## Homo sapiens Palmitoyltransferase ZDHHC15 (ZDHHC15)

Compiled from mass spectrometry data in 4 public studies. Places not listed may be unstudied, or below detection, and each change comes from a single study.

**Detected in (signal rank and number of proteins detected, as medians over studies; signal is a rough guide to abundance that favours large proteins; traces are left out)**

iPSC-derived dopaminergic neurons — no. 1100 of 8800 (1 study)
Merkel cell carcinoma xenograft tumor (Homo sapiens with Mus musculus) — no. 6300 of 11000 (1 study)

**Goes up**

differentiation for 10 days vs undifferentiated, wild type [human SH-SY5Y neuroblastoma cells]: quantified only in WT differentiated 10 (n=3)

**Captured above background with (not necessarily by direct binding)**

ZDHHC15(Y184G) vs wild-type ZDHHC15, both labelled with 20-cPr probe [probe-labelled, click-enriched proteins from human PANC-1 cells overexpressing ZDHHC15]: 2.8× (n=4)